# UL132 (Envelope glycoprotein UL132), Human cytomegalovirus [F5HGU6]

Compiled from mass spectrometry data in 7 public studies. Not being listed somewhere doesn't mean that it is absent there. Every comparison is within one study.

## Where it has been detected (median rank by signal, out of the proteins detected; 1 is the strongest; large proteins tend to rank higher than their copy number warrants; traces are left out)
HFFF2 cells (Homo sapiens with Human betaherpesvirus 5); rank 1000 of 6800 (1 study)
HFFF-TERT fibroblasts (Homo sapiens with Human betaherpesvirus 5); rank 1500 of 7800 (1 study)
fibroblasts (Homo sapiens with human cytomegalovirus); rank 2100 of 6600 (1 study)

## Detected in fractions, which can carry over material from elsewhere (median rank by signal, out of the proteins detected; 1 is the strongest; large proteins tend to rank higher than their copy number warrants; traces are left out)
virions (Human betaherpesvirus 5 with Homo sapiens); rank 68 of 2300 (2 studies, 30 to 110)
fibroblasts, virions (human cytomegalovirus with Homo sapiens); rank 52 of 400 (1 study)
HF-TERT fibroblasts, cell surface (Homo sapiens with human cytomegalovirus); rank 210 of 1700 (1 study)

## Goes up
cell surface of human HF-TERT fibroblasts infected with HCMV for 72 h; HCMV lacking UL148 vs wild-type HCMV: 2.1x (n=2)
cell surface of human HF-TERT fibroblasts infected with HCMV for 72 h; HCMV lacking UL148 and UL148D vs wild-type HCMV: 1.8x (n=2)